**PRKACB (cAMP-dependent protein kinase catalytic subunit beta) in Bos taurus**

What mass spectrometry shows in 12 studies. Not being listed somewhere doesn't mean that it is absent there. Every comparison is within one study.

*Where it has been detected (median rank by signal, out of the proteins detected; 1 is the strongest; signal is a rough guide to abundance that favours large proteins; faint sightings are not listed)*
- submandibular gland; no. 330 of 3100 (1 study)
- cerebral cortex; no. 290 of 1200 (1 study)
- anterior pituitary; no. 950 of 3800 (1 study)
- MDBK cells (Bos taurus with Caprine alphaherpesvirus 1); no. 1200 of 3100 (1 study)
- MDBK cells; no. 1200 of 3100 (1 study)
- vitreous humor; no. 790 of 1200 (1 study)
- granulosa cells; no. 1900 of 4100 (1 study)
- blastocyst; no. 1600 of 2300 (1 study)
- testis; no. 2500 of 4400 (1 study)
- kidney; no. 2900 of 5200 (1 study)

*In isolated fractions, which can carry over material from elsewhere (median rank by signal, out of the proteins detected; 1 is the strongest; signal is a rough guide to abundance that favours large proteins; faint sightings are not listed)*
- vitreous humor, extracellular vesicles; no. 210 of 970 (1 study)
- heart, mitochondria; no. 950 of 3500 (1 study)

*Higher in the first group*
- heat inactivation after EV depletion vs heat inactivation before EV depletion — small extracellular vesicles isolated by ultracentrifugation from foetal bovine serum — 1.9x (n=3)

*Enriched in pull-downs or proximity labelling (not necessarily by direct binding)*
- anti-alpha4s pull-down vs OX8 control antibody pull-down — immunoprecipitates from bovine testis — 4.4x (n=4)